# Bile acid composition of terminal ileum contents in control-diet female C57BL/6 mice

Luminal contents were collected at the end of the small intestine, the terminal ileum, from young female C57BL/6 mice kept in conventional housing. The mice had eaten an isocaloric control diet for three weeks, serving as the comparison group for a low-protein, low-fat malnutrition diet. Bile acids were measured with a targeted liquid chromatography–tandem mass spectrometry panel calibrated against internal standards. Bile acids are made from cholesterol in the liver, conjugated (in mice mostly to taurine), secreted into the gut, and largely reabsorbed in the terminal ileum, where gut bacteria can also deconjugate and modify them.

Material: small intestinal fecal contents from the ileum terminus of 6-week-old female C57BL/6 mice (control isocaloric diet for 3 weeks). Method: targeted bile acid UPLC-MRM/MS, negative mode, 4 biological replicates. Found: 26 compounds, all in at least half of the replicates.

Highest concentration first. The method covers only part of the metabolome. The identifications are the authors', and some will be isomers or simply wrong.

• Taurocholic acid
• Tauro-beta-muricholic acid
• Cholic acid
• Tauro-alpha-muricholic acid
• Tauro-omega-muricholic acid
• Tauroursodeoxycholic acid
• beta-Muricholic acid
• Taurohyodeoxycholic acid
• Taurochenodeoxycholic acid
• Taurodeoxycholic acid
• 12-Ketochenodeoxycholic acid
• Deoxycholic acid
• alpha-Muricholic acid
• Chenodeoxycholic acid
• Omega-muricholic acid
• Ursodeoxycholic acid
• 7-Ketodeoxycholic acid
• Glycocholic acid
• Hyodeoxycholic acid
• 7-Ketolithocholic acid
• Taurolithocholic acid
• 3-Oxocholic acid
• Ursocholic acid
• Murocholic acid
• Allocholic acid
• Lithocholic acid

Taurine-conjugated bile acids lead the list, with taurocholic and tauro-beta-muricholic acid together making up over half of the measured pool. This fits the mouse pattern, where the liver makes muricholic acids and conjugates mainly with taurine, so glycocholic acid stays minor. Free cholic acid and bacterial products such as deoxycholic, hyodeoxycholic and omega-muricholic acids show that gut microbes are deconjugating and transforming bile acids in this part of the intestine.